## Compounds identified in Italian red garlic (Allium sativum) by LC-MS/MS

Red garlic Nubia is a red-skinned garlic variety grown in Sicily. Garlic bulbs store nitrogen as free amino acids and as gamma-glutamyl peptides. Some of these peptides are sulfur-containing precursors of the compounds that give garlic its flavour. The bulb was extracted with ethanol and analysed by reverse-phase liquid chromatography with positive-mode tandem mass spectrometry, and compounds were named by matching fragment spectra to libraries.

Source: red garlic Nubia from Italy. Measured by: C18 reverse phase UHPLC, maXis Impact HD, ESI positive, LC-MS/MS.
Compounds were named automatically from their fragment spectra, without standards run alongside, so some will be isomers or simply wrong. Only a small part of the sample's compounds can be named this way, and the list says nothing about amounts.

* Arginine
* Glu-Tyr
* Glutamyl-S-allylcysteine
* Glycerophosphocholine
* Histidine

Glutamyl-S-allylcysteine is a typical garlic compound. It is a storage precursor on the route to alliin and related sulfur compounds. Arginine, a major nitrogen store in garlic bulbs, was also identified.